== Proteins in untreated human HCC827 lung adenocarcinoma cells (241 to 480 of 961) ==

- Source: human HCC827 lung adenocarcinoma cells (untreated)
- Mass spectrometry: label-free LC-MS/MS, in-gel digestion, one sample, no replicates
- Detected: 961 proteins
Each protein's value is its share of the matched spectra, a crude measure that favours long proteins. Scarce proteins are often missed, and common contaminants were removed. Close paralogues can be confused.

rank	gene name	description	share (ppm)
241	OAT	Ornithine aminotransferase, mitochondrial	1000
242	ETFA	Electron transfer flavoprotein subunit alpha, mitochondrial	1000
243	PSMD14	26S proteasome non-ATPase regulatory subunit 14	1000
244	FUBP1	Far upstream element-binding protein 1	1000
245	AHNAK	Neuroblast differentiation-associated protein AHNAK	1000
246	PCNA	Proliferating cell nuclear antigen	1000
247	NPEPPSL1	Puromycin-sensitive aminopeptidase-like protein	1000
248	HNRNPA1L2	Heterogeneous nuclear ribonucleoprotein A1-like 2	1000
249	GPD2	Glycerol-3-phosphate dehydrogenase, mitochondrial	1000
250	PSME1	Proteasome activator complex subunit 1	1000
251	RAB7A	Ras-related protein Rab-7a	1000
252	DNM2	Dynamin-2	1000
253	PHGDH	D-3-phosphoglycerate dehydrogenase	1000
254	ITGB1	Integrin beta-1	1000
255	PLS3	Plastin-3	1000
256	GART	Trifunctional purine biosynthetic protein adenosine-3	1000
257	LAP3	Cytosol aminopeptidase	1000
258	RPLP0P6	Putative ribosomal protein uL10-like	1000
259	MATR3	Matrin-3	1000
260	ERP29	Endoplasmic reticulum resident protein 29	1000
261	COPB1	Coatomer subunit beta	1000
262	RPS16	Small ribosomal subunit protein uS9	1000
263	DYNC1H1	Cytoplasmic dynein 1 heavy chain 1	1000
264	GMPS	GMP synthase [glutamine-hydrolyzing]	920
265	RPS6	Small ribosomal subunit protein eS6	920
266	PLS1	Plastin-1	920
267	WARS1	Tryptophan--tRNA ligase, cytoplasmic	920
268	IPO4	Importin-4	920
269	OLA1	Obg-like ATPase 1	920
270	RPS14	Small ribosomal subunit protein uS11	920
271	TUBB4A	Tubulin beta-4A chain	920
272	PARK7	Parkinson disease protein 7	920
273	HNRNPD	Heterogeneous nuclear ribonucleoprotein D0	920
274	PSME2	Proteasome activator complex subunit 2	920
275	NASP	Nuclear autoantigenic sperm protein	920
276	KPNA2	Importin subunit alpha-1	920
277	RPS13	Small ribosomal subunit protein uS15	920
278	MDH1	Malate dehydrogenase, cytoplasmic	920
279	PGD	6-phosphogluconate dehydrogenase, decarboxylating	920
280	PSMA1	Proteasome subunit alpha type-1	920
281	PSMD5	26S proteasome non-ATPase regulatory subunit 5	920
282	CTTN	Src substrate cortactin	920
283	TTLL12	Tubulin--tyrosine ligase-like protein 12	920
284	GTF2I	General transcription factor II-I	920
285	RACK1	Small ribosomal subunit protein RACK1	920
286	MCM7	DNA replication licensing factor MCM7	920
287	PRKCSH	Glucosidase 2 subunit beta	920
288	VPS35	Vacuolar protein sorting-associated protein 35	920
289	TOP2A	DNA topoisomerase 2-alpha	920
290	PARP1	Poly [ADP-ribose] polymerase 1	920
291	GLUD1	Glutamate dehydrogenase 1, mitochondrial	920
292	CS	Citrate synthase, mitochondrial	920
293	DDX3Y	ATP-dependent RNA helicase DDX3Y	920
294	LAD1	Ladinin-1	920
295	BCAP31	B-cell receptor-associated protein 31	920
296	SUMF2	Inactive C-alpha-formylglycine-generating enzyme 2	920
297	GSN	Gelsolin	920
298	TOMM70	Mitochondrial import receptor subunit TOM70	920
299	QARS1	Glutamine--tRNA ligase	920
300	UQCRC1	Cytochrome b-c1 complex subunit 1, mitochondrial	920
301	ALDH1B1	Aldehyde dehydrogenase X, mitochondrial	920
302	YWHAQ	14-3-3 protein theta	920
303	GNS	N-acetylglucosamine-6-sulfatase	920
304	APRT	Adenine phosphoribosyltransferase	920
305	PRDX6	Peroxiredoxin-6	920
306	HSD17B10	3-hydroxyacyl-CoA dehydrogenase type-2	820
307	KHDRBS1	KH domain-containing, RNA-binding, signal transduction-associated protein 1	820
308	RPL27	Large ribosomal subunit protein eL27	820
309	PSMC5	26S proteasome regulatory subunit 8	820
310	MTAP	S-methyl-5'-thioadenosine phosphorylase	820
311	PRDX4	Peroxiredoxin-4	820
312	PSME3	Proteasome activator complex subunit 3	820
313	CRABP2	Cellular retinoic acid-binding protein 2	820
314	DDX3X	ATP-dependent RNA helicase DDX3X	820
315	RPLP0	Large ribosomal subunit protein uL10	820
316	NME2P1	Putative nucleoside diphosphate kinase	820
317	ALDOC	Fructose-bisphosphate aldolase C	820
318	HNRNPA1	Heterogeneous nuclear ribonucleoprotein A1	820
319	SNRPA1	U2 small nuclear ribonucleoprotein A'	820
320	RPL35	Large ribosomal subunit protein uL29	820
321	SET	Protein SET	820
322	ACO1	Cytoplasmic aconitate hydratase	820
323	GDI1	Rab GDP dissociation inhibitor alpha	820
324	DNAJA1	DnaJ homolog subfamily A member 1	820
325	CACYBP	Calcyclin-binding protein	820
326	KHSRP	Far upstream element-binding protein 2	820
327	PCBP1	Poly(rC)-binding protein 1	820
328	PPA1	Inorganic pyrophosphatase	820
329	SEPTIN2	Septin-2	820
330	LCN2	Neutrophil gelatinase-associated lipocalin	820
331	RPS8	Small ribosomal subunit protein eS8	820
332	MARS1	Methionine--tRNA ligase, cytoplasmic	820
333	HDGF	Hepatoma-derived growth factor	820
334	PSMB5	Proteasome subunit beta type-5	820
335	ATP5PO	ATP synthase peripheral stalk subunit OSCP, mitochondrial	820
336	USP5	Ubiquitin carboxyl-terminal hydrolase 5	820
337	PSMC2	26S proteasome regulatory subunit 7	820
338	KIF5B	Kinesin-1 heavy chain	820
339	SCP2	Sterol carrier protein 2	820
340	TGM2	Protein-glutamine gamma-glutamyltransferase 2	820
341	PSMC3	26S proteasome regulatory subunit 6A	820
342	CDK4	Cyclin-dependent kinase 4	820
343	TOP1	DNA topoisomerase 1	820
344	FH	Fumarate hydratase, mitochondrial	820
345	SSB	Lupus La protein	820
346	GSTP1	Glutathione S-transferase P	820
347	ESYT1	Extended synaptotagmin-1	820
348	TUBB	Tubulin beta chain	820
349	GOT2	Aspartate aminotransferase, mitochondrial	820
350	WDR1	WD repeat-containing protein 1	820
351	ARPC2	Actin-related protein 2/3 complex subunit 2	820
352	CD2AP	CD2-associated protein	820
353	RPL21	Large ribosomal subunit protein eL21	720
354	DDX18	ATP-dependent RNA helicase DDX18	720
355	HPRT1	Hypoxanthine-guanine phosphoribosyltransferase	720
356	ALDH2	Aldehyde dehydrogenase, mitochondrial	720
357	MCM2	DNA replication licensing factor MCM2	720
358	CAPN1	Calpain-1 catalytic subunit	720
359	S100A11	Protein S100-A11	720
360	UBA52	Ubiquitin-ribosomal protein eL40 fusion protein	720
361	SF1	Splicing factor 1	720
362	FAM3C	Protein FAM3C	720
363	MCTS1	Malignant T-cell-amplified sequence 1	720
364	DSG2	Desmoglein-2	720
365	G3BP1	Ras GTPase-activating protein-binding protein 1	720
366	GALNT2	Polypeptide N-acetylgalactosaminyltransferase 2	720
367	UBE2L3	Ubiquitin-conjugating enzyme E2 L3	720
368	AGR2	Anterior gradient protein 2 homolog	720
369	TUBB6	Tubulin beta-6 chain	720
370	UGGT1	UDP-glucose:glycoprotein glucosyltransferase 1	720
371	MET	Hepatocyte growth factor receptor	720
372	ERP44	Endoplasmic reticulum resident protein 44	720
373	PCBP2	Poly(rC)-binding protein 2	720
374	UBAP2L	Ubiquitin-associated protein 2-like	720
375	RDX	Radixin	720
376	VARS1	Valine--tRNA ligase	720
377	PSMB1	Proteasome subunit beta type-1	720
378	MT-CO2	Cytochrome c oxidase subunit 2	720
379	COPE	Coatomer subunit epsilon	720
380	GLS	Glutaminase kidney isoform, mitochondrial	720
381	NARS1	Asparagine--tRNA ligase, cytoplasmic	720
382	PLOD2	Procollagen-lysine,2-oxoglutarate 5-dioxygenase 2	720
383	NACA	Nascent polypeptide-associated complex subunit alpha, muscle-specific form	720
384	RPL10A	Large ribosomal subunit protein uL1	720
385	H4C1	Histone H4	720
386	STAT3	Signal transducer and activator of transcription 3	720
387	CAVIN1	Caveolae-associated protein 1	720
388	HSPH1	Heat shock protein 105 kDa	720
389	LRRC59	Leucine-rich repeat-containing protein 59	720
390	CNDP2	Cytosolic non-specific dipeptidase	720
391	ATP5F1C	ATP synthase F(1) complex subunit gamma, mitochondrial	720
392	PSMD1	26S proteasome non-ATPase regulatory subunit 1	720
393	PPA2	Inorganic pyrophosphatase 2, mitochondrial	720
394	GRPEL1	GrpE protein homolog 1, mitochondrial	720
395	CYRIB	CYFIP-related Rac1 interactor B	720
396	SLC25A13	Electrogenic aspartate/glutamate antiporter SLC25A13, mitochondrial	720
397	STOML2	Stomatin-like protein 2, mitochondrial	720
398	RPL9	Large ribosomal subunit protein uL6	720
399	RTRAF	RNA transcription, translation and transport factor protein	720
400	STRAP	Serine-threonine kinase receptor-associated protein	720
401	NSF	Vesicle-fusing ATPase	720
402	ATP6V1A	V-type proton ATPase catalytic subunit A	720
403	CTNNB1	Catenin beta-1	720
404	MCM4	DNA replication licensing factor MCM4	720
405	NQO1	NAD(P)H dehydrogenase [quinone] 1	720
406	RAD23B	UV excision repair protein RAD23 homolog B	720
407	HNRNPH1	Heterogeneous nuclear ribonucleoprotein H	720
408	EEF1D	Elongation factor 1-delta	720
409	CTPS1	CTP synthase 1	720
410	RPSA	Small ribosomal subunit protein uS2	720
411	CYB5R3	NADH-cytochrome b5 reductase 3	720
412	COTL1	Coactosin-like protein	720
413	CBR1	Carbonyl reductase [NADPH] 1	720
414	POR	NADPH--cytochrome P450 reductase	720
415	MYL12A	Myosin regulatory light chain 12A	720
416	CMPK1	UMP-CMP kinase	720
417	RAB2A	Ras-related protein Rab-2A	720
418	PSMC6	26S proteasome regulatory subunit 10B	720
419	RPL8	Large ribosomal subunit protein uL2	720
420	PRDX2	Peroxiredoxin-2	720
421	PDHB	Pyruvate dehydrogenase E1 component subunit beta, mitochondrial	620
422	COX5A	Cytochrome c oxidase subunit 5A, mitochondrial	620
423	PSMD12	26S proteasome non-ATPase regulatory subunit 12	620
424	FAH	Fumarylacetoacetase	620
425	CARS1	Cysteine--tRNA ligase, cytoplasmic	620
426	ATP5PB	ATP synthase peripheral stalk subunit b, mitochondrial	620
427	PGM2	Phosphopentomutase	620
428	POTEKP	Putative beta-actin-like protein 3	620
429	TARDBP	TAR DNA-binding protein 43	620
430	AP2B1	AP-2 complex subunit beta	620
431	FUS	RNA-binding protein FUS	620
432	TPT1	Translationally-controlled tumor protein	620
433	TXN	Thioredoxin	620
434	NANS	N-acetylneuraminate-9-phosphate synthase	620
435	SFXN1	Sideroflexin-1	620
436	VAT1	Synaptic vesicle membrane protein VAT-1 homolog	620
437	TBRG4	FAST kinase domain-containing protein 4	620
438	U2AF2	Splicing factor U2AF 65 kDa subunit	620
439	DDX39B	Spliceosome RNA helicase DDX39B	620
440	EIF3I	Eukaryotic translation initiation factor 3 subunit I	620
441	YWHAH	14-3-3 protein eta	620
442	HSPA2	Heat shock-related 70 kDa protein 2	620
443	RANGAP1	Ran GTPase-activating protein 1	620
444	VDAC2	Non-selective voltage-gated ion channel VDAC2	620
445	ANP32A	Acidic leucine-rich nuclear phosphoprotein 32 family member A	620
446	SDHA	Succinate dehydrogenase [ubiquinone] flavoprotein subunit, mitochondrial	620
447	PRDX3	Thioredoxin-dependent peroxide reductase, mitochondrial	620
448	ABHD11	sn-1-specific diacylglycerol lipase ABHD11	620
449	H2AC1	Histone H2A type 1-A	620
450	GSTK1	Glutathione S-transferase kappa 1	620
451	PSMB3	Proteasome subunit beta type-3	620
452	TMPO	Lamina-associated polypeptide 2, isoform alpha	620
453	DLST	Dihydrolipoyllysine-residue succinyltransferase component of 2-oxoglutarate dehydrogenase complex, mitochondrial	620
454	HLA-A	HLA class I histocompatibility antigen, A alpha chain	620
455	BLVRB	Flavin reductase (NADPH)	620
456	PSMB4	Proteasome subunit beta type-4	620
457	APEX1	DNA repair nuclease/redox regulator APEX1	620
458	PAICS	Bifunctional phosphoribosylaminoimidazole carboxylase/phosphoribosylaminoimidazole succinocarboxamide synthetase	620
459	RCC1	Regulator of chromosome condensation	620
460	FARSA	Phenylalanine--tRNA ligase alpha subunit	620
461	MYO1C	Unconventional myosin-Ic	620
462	EIF3F	Eukaryotic translation initiation factor 3 subunit F	620
463	EIF3D	Eukaryotic translation initiation factor 3 subunit D	620
464	TPD52L2	Tumor protein D54	620
465	RPL17	Large ribosomal subunit protein uL22	620
466	LGALS3	Galectin-3	620
467	GSR	Glutathione reductase, mitochondrial	620
468	TOMM40	Mitochondrial import receptor subunit TOM40 homolog	620
469	AHSA1	Activator of 90 kDa heat shock protein ATPase homolog 1	620
470	PAPSS2	Bifunctional 3'-phosphoadenosine 5'-phosphosulfate synthase 2	620
471	EIF5B	Eukaryotic translation initiation factor 5B	620
472	USO1	General vesicular transport factor p115	620
473	ARCN1	Coatomer subunit delta	620
474	CPT2	Carnitine O-palmitoyltransferase 2, mitochondrial	620
475	HNRNPA3	Heterogeneous nuclear ribonucleoprotein A3	620
476	YBX1	Y-box-binding protein 1	620
477	LARS1	Leucine--tRNA ligase, cytoplasmic	620
478	APMAP	Adipocyte plasma membrane-associated protein	620
479	SLIRP	SRA stem-loop-interacting RNA-binding protein, mitochondrial	620
480	TXNDC5	Thioredoxin domain-containing protein 5	620